Blood plasma proteins in humans in the subacute phase after spinal cord injury compared with uninjured controls

Plasma was collected from adults 1 to 6 months after a spinal cord injury and from uninjured adults. The plasma was digested whole, without removing abundant proteins, and measured by label-free data-independent mass spectrometry. People with spinal cord injury develop atherosclerosis faster than expected, together with lower HDL cholesterol, and the study asked how the plasma and HDL protein make-up changes. Against the usual view of apolipoprotein A-I as protective, deleting it in mice reduced atherosclerosis after spinal cord injury, and HDL from injured mice made macrophages more inflammatory.

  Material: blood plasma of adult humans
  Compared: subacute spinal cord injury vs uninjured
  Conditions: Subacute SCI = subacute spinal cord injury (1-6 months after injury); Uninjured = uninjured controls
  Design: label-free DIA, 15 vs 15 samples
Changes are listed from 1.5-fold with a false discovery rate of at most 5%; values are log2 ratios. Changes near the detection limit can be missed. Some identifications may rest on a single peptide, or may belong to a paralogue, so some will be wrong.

Of 389 proteins compared, 13 were higher and 9 lower in “Subacute SCI” than in “Uninjured”.

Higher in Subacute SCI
gene	description	log2 ratio	replicates agreeing
CRP	C-reactive protein	+3.3	15/15
SAA1	Serum amyloid A-1 protein	+2.5	13/15
SAA2	Serum amyloid A-2 protein	+2.4	12/15
CFHR4	Complement factor H-related protein 4	+1.0	12/15
FGL1	Fibrinogen-like protein 1	+1.0	13/13
C9	Complement component C9	+0.9	15/15
ITIH3	Inter-alpha-trypsin inhibitor heavy chain H3	+0.8	14/15
LBP	Lipopolysaccharide-binding protein	+0.8	13/15
HP	Haptoglobin	+0.8	14/15
ORM1	Alpha-1-acid glycoprotein 1	+0.8	14/15
VWF	von Willebrand factor	+0.8	13/15
FGA	Fibrinogen alpha chain	+0.6	15/15
LRG1	Leucine-rich alpha-2-glycoprotein	+0.6	15/15

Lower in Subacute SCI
gene	name	log2 ratio	replicates agreeing
CRTAC1	Cartilage acidic protein 1	-1.4	14/14
IGLV4-60	Immunoglobulin lambda variable 4-60	-1.3	12/15
CLEC3B	Tetranectin	-0.9	15/15
SHBG	Sex hormone-binding globulin	-0.9	12/15
TNXB	Tenascin-X	-0.8	14/15
APOD	Apolipoprotein D	-0.8	14/15
GSN	Gelsolin	-0.8	15/15
PEPD	Xaa-Pro dipeptidase	-0.6	11/12
LYVE1	Lymphatic vessel endothelial hyaluronic acid receptor 1	-0.6	14/15

The proteins higher after injury form a classic hepatic acute-phase response: C-reactive protein, serum amyloid A-1 and A-2, haptoglobin, alpha-1-acid glycoprotein 1, lipopolysaccharide-binding protein and leucine-rich alpha-2-glycoprotein. Tetranectin, gelsolin, apolipoprotein D and sex hormone-binding globulin are lower. An acute-phase response is nonspecific, and in this phase after injury it can also reflect complications such as infections or pressure sores.